## Cer 18:0;O3/23:0

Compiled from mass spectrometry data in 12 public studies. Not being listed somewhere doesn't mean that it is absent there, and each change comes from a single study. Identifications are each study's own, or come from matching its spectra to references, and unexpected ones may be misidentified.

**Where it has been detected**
• liver (Mus musculus) [3 studies]
• skeletal muscle (Danio rerio) [1 study]
• bone (Homo sapiens) [1 study]
• A375 cells (Homo sapiens) [1 study]
• aortic valve (Homo sapiens) [1 study]
• dorsolateral prefrontal cortex (Homo sapiens) [1 study]
• adrenal gland (Mus musculus) [1 study]
• ear skin (Mus musculus) [1 study]
• feces (Mus musculus) [1 study]
• kidney (Mus musculus) [1 study]
• small intestine (Mus musculus) [1 study]
• epididymal adipose tissue (Mus musculus) [1 study]
• cerebral cortex (Mus musculus) [1 study]
• skeletal muscle (Mus musculus) [1 study]
• liver tumor (Mus musculus) [1 study]
• bone marrow-derived macrophages (Mus musculus) [1 study]

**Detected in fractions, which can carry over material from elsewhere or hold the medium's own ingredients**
• heart, mitochondria (Mus musculus) [1 study]

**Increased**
• tricuspid aortic valve tissue from female patients with fibro-calcific aortic valve disease | fibrotic vs mildly diseased section | 3.1-fold (n=6)
• tricuspid aortic valve tissue from female patients with fibro-calcific aortic valve disease | calcific vs mildly diseased section | 3.2-fold (n=6)
• tricuspid aortic valve tissue from male patients with fibro-calcific aortic valve disease | calcific vs mildly diseased section | 1.6-fold (n=8)
• cerebral cortex of male C57BL/6J mice | aged (112 weeks) vs young (8 weeks) | 3.5-fold (n=5)

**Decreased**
• bone marrow-derived macrophages from mice | LPS plus IFNγ vs untreated | 2-fold (n=4)